Proximity interactors of FOXA2 in human NCI-H660 prostate cancer cells (BioID)

FOXA2 is a forkhead pioneer transcription factor, closely related to FOXA1. In prostate cancer it is expressed mainly in advanced tumours that have lost androgen receptor signalling, such as the neuroendocrine line NCI-H660. Proteins biotinylated by a FOXA2-BioID fusion were purified with streptavidin and compared with a GFP-BioID control.

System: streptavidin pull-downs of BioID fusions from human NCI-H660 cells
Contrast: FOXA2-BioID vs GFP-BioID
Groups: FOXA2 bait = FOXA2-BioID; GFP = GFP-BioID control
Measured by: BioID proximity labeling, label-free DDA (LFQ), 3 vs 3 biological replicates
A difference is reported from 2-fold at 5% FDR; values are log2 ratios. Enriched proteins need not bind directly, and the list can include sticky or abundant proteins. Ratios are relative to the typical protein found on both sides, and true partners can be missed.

Of 307 proteins compared, 79 were enriched.

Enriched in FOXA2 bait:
ZNF250	+7.6, 3/3 agree, q=4e-06
NCOR1	+5.2, 3/3 agree, q=0.0008
CHAMP1	+4.2, 3/3 agree, q=0.004
TLE1	+3.9, 3/3 agree, q=0.002
PHF21A	+3.9, 3/3 agree, q=0.001
NONO	+3.8, 3/3 agree, q=4e-05
ZNF292	+2.2, 3/3 agree, q=0.008
TRIM28	+1.7, 3/3 agree, q=0.05
CBX5	+1.7, 3/3 agree, q=0.03
TMPO	+1.5, 3/3 agree, q=0.009
CSNK1A1/CSNK1A1L	+1.4, 3/3 agree, q=0.05
SEC24C	+1.3, 3/3 agree, q=0.007

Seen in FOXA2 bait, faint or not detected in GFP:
FOXA2	3/3 replicates
BCOR	3/3 replicates
AHDC1	3/3 replicates
ARID1A	3/3 replicates
TFAP2A/TFAP2E/TFAP2B	3/3 replicates
ARID1B	3/3 replicates
TPX2	3/3 replicates
NCOA2	3/3 replicates
HCFC1	3/3 replicates
TCF20	3/3 replicates
JMJD1C	3/3 replicates
GSE1	3/3 replicates
PAX9/PAX1	3/3 replicates
PSPC1	3/3 replicates
ZNF384	3/3 replicates
TFAP2C	3/3 replicates
MAML1	3/3 replicates
LIN54	3/3 replicates
SLC25A13	3/3 replicates
SMARCE1	3/3 replicates
MYBL1	3/3 replicates
SNW1	3/3 replicates
SMARCA4	3/3 replicates
SLC25A3	3/3 replicates
NFIB	3/3 replicates
ZMIZ1/ZMIZ2	3/3 replicates
PIAS1	3/3 replicates
TAGLN2	3/3 replicates
GATAD2B	3/3 replicates
HDAC2	3/3 replicates
PRR12	3/3 replicates
PIAS3	3/3 replicates
DNAJB1	3/3 replicates
HOXD8	3/3 replicates
CREBBP/EP300	3/3 replicates
FOXA1	3/3 replicates
SMARCC2/SMARCC1	3/3 replicates
INTS1	3/3 replicates
ZBTB12	3/3 replicates
TAF9B	3/3 replicates
DEFA3/DEFA1	3/3 replicates
CPQ	3/3 replicates
MIDEAS	3/3 replicates
GPS2	3/3 replicates
CTBP2	3/3 replicates
KMT2C	3/3 replicates
MYT1	3/3 replicates
MKI67	3/3 replicates
HMGB3	3/3 replicates
RPS15A	3/3 replicates
MTA1	3/3 replicates
MEF2D	3/3 replicates
SMCHD1	3/3 replicates
ZNF503/ZNF703	3/3 replicates
CBX3	3/3 replicates
IRF2BPL	3/3 replicates
SF1	3/3 replicates
RIPPLY3	3/3 replicates
RHOA/RHOC	3/3 replicates
CUX1	3/3 replicates
DLX6/DLX1/DLX5	3/3 replicates
MGAM	3/3 replicates
TRPS1	3/3 replicates
GATAD2A	3/3 replicates
RUVBL1	3/3 replicates
GRHL1	3/3 replicates
ZBTB33	3/3 replicates

Many of the enriched proteins are transcriptional corepressors and chromatin regulators, including NCOR1, TLE1, BCOR, HDAC2 and the NuRD subunit GATAD2A, together with the heterochromatin proteins TRIM28 and CBX5. Other transcription factors such as PAX9, MYT1 and AP-2 family members also lie near FOXA2.